Metabolites in flag leaves of rice substitution lines carrying wild ACC10 segments in a Zhenshan 97 background

Flag leaves were collected at heading from a population of chromosome segment substitution lines. Each line carries a genomic segment from the wild rice accession ACC10 in the background of the indica cultivar Zhenshan 97. Profiling many such lines lets differences in metabolite levels be mapped to quantitative trait loci and candidate genes.

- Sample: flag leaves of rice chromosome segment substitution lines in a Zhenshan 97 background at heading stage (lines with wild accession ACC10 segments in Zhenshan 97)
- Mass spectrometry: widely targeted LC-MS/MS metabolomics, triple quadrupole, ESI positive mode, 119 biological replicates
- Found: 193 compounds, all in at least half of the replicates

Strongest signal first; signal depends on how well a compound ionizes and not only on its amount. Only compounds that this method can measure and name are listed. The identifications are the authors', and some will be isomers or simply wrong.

1. Leucine
2. Phenylalanine
3. Tricin 7-O-hexoside
4. Valine
5. N-Hydroxytryptamine
6. Glutamic acid
7. Chrysanthemin
8. Isoorientin
9. Adenosine
10. C-pentosyl-apigenin O-feruloylhexoside
11. Proline
12. Serotonin
13. Tryptophan
14. LPC 16:0
15. Tricin
16. C-hexosyl-chrysoeriol O-feruloylhexoside
17. Isoleucine
18. Choline
19. Salicylic acid O-glucoside
20. LPC 18:2
21. Luteolin 5-O-glucoside
22. Vitexin
23. C-hexosyl-luteolin O-feruloylhexoside
24. C-hexosyl-luteolin O-p-coumaroylhexoside
25. Apigenin 5-O-glucoside
26. Lysine
27. Kynurenic acid
28. 2'-Deoxyinosine 5'-monophosphate
29. Tyrosine
30. Salicylic acid
31. Hedyotoside
32. Acetosyringone
33. N-Methyltryptamine
34. Feruloylquinic acid
35. Serine
36. Alanine
37. Pantothenic acid
38. Tryptamine
39. C-pentosyl-chrysoeriol O-feruloylhexoside
40. Threonine
41. Tricin O-sinapoylhexoside
42. LPC 18:1
43. N-Feruloylagmatine
44. Adenosine 3'-monophosphate
45. C-hexosyl-apigenin O-feruloylhexoside
46. Apigenin 8-C-pentoside
47. Histidine
48. Tricin O-sinapoylpentoside
49. Homoisoleucine
50. Grevilloside A
51. Leu-Pro
52. Hesperetin 5-O-glucoside
53. Sinapoyl O-hexoside
54. N-Feruloylspermidine
55. Isovitexin
56. Kaempferol 3-glucoside
57. N-Feruloylputrescine
58. Aspartic acid
59. C-pentosyl-apigenin O-rutinoside
60. Dihydroxybenzoic acid
61. Pyridoxine O-glucoside
62. C-hexosyl-apigenin O-p-coumaroylhexoside
63. C-hexosyl-chrysoeriol O-p-coumaroylhexoside
64. Luteolin 7-glucoside
65. C-hexosyl-naringenin O-hexosyl-O-hexoside
66. trans-Zeatin 9-glucoside
67. N-p-Coumaroylputrescine
68. Tricin 4'-O-(β-guaiacylglyceryl) ether 5-O-hexosyl-O-hexoside
69. Selgin C-hexoside
70. Cyanidin 3-O-rutinoside
71. LPC 18:3
72. 4-O-p-Coumaroylquinic acid
73. IMP
74. Apigenin 7-glucoside
75. Methionine
76. Inosine
77. Arginine
78. Jasmonic acid
79. dUMP
80. N6-Methyl-N6-threonylcarbamoyladenosine
81. Peonidin O-hexoside
82. C-pentosyl-luteolin O-hexoside
83. Riboflavin
84. Methyl salicylic acid
85. trans-Zeatin 7-glucoside
86. Tyramine
87. Delphinidin 3-glucoside
88. Indoleacetic acid
89. Cytidine
90. Tricetin O-hexoside
91. Naringenin C-hexoside
92. Chrysoeriol
93. Coumaric acid
94. Spermine
95. Ferulic acid O-hexoside
96. Tricin 4'-O-(β-guaiacylglyceryl) ether-O-rutinoside
97. Brevifolincarboxylic acid
98. N-Acetylglutamic acid
99. Apigenin 6-C-pentoside
100. Adenosine O-ribose
101. N6-Threonylcarbamoyladenosine
102. C-pentosyl-apigenin O-caffeoylhexoside
103. Crotonoside
104. Indole-3-carboxaldehyde
105. C-hexosyl-apigenin O-hexosyl-O-hexoside
106. N-Sinapoylputrescine
107. Caffeoyl shikimic acid
108. Succinyladenosine
109. Guanosine
110. 9,10-Epoxy-18-hydroxyoctadecanoic acid
111. N-(9H-Purin-6-ylcarbamoyl)threonine
112. Agmatine
113. Coumarin
114. Coumaric acid O-glucoside
115. Adenine
116. 4-Pyridoxic acid
117. GMP
118. N2,N2-Dimethylguanosine
119. C-hexosyl-naringenin O-p-coumaroylhexoside
120. Saccharopine
121. C-hexosyl-chrysoeriol O-caffeoylhexoside
122. Axillarin
123. Naringenin 7-O-glucoside
124. Caffeic acid
125. 5-Caffeoylquinic acid methyl ester
126. Sinapoylcholine
127. NAD+
128. Thiamine
129. C-hexosyl-apigenin O-caffeoylhexoside
130. C-hexosyl-tricetin O-pentoside
131. Sinapic acid
132. Coniferyl aldehyde
133. OPDA
134. Chrysoeriol O-feruloylhexosyl-O-hexoside
135. cis-Zeatin O-glucoside
136. LPC 20:4
137. Apigenin 7-O-rutinoside
138. Chlorogenic acid
139. Glycerophosphocholine
140. Selgin O-malonylhexoside
141. cAMP
142. Cryptochlorogenic acid
143. Quercetin
144. Abscisic acid
145. Pyridoxine
146. Cinnamaldehyde
147. Indole-3-carboxylic acid
148. N6-isopentenyladenine 7-glucoside
149. Sinapoylserotonin
150. Spermidine
151. Caffeic acid O-glucoside
152. Indole 5-carboxylic acid
153. N-p-Coumaroylagmatine
154. IAA-N-Glc
155. N6-isopentenyladenine 9-glucoside
156. Guanine
157. Apigenin
158. IAA-Asp-N-Glc
159. N-Caffeoylagmatine
160. Methylcytosine
161. cis-Zeatin riboside
162. 6-Hydroxyluteolin 6,7,3',4'-tetramethyl ether
163. Methoxycinnamic acid
164. Linoleic acid
165. JA-Trp
166. cis-Zeatin
167. N-Caffeoylspermidine
168. Naringenin
169. LPC 16:2
170. cGMP
171. Coumaroylcholine
172. trans-Zeatin
173. N-Feruloyltyramine
174. Methyl jasmonate
175. N-p-Coumaroylspermidine
176. IAA-Glu-N-Glc
177. N6-(delta2-isopentenyl)-adenine
178. JA-Val
179. p-Coumaroyl-2-hydroxyputrescine
180. 5'-Methylthioadenosine
181. Cyanidin 3-O-arabinopyranoside
182. IAA-Asp  found in 109 of 119
183. N',N''-Di-p-coumaroylspermidine  found in 116 of 119
184. Methoxytyramine  found in 108 of 119
185. Caffeoylcholine
186. JA-Phe
187. JA-Ile  found in 118 of 119
188. Cysteine  found in 114 of 119
189. N',N''-Di-p-coumaroylspermine
190. Kaempferol
191. IAA-Glu
192. Buergeriside C1
193. CDP

Free amino acids, especially leucine, phenylalanine and valine, rank alongside flavone glycosides such as tricin 7-O-hexoside, isoorientin and acylated C-glycosyl apigenin and chrysoeriol, a pattern typical of grass leaves. Serotonin and related tryptamines are also prominent, and rice accumulates serotonin in leaves.